Title: SM 36:3

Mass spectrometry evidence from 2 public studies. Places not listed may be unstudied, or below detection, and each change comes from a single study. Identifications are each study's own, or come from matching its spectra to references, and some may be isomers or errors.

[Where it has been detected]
blood plasma (Homo sapiens)  2 studies
umbilical cord blood plasma (Homo sapiens)  1 study
cord blood plasma (Homo sapiens)  1 study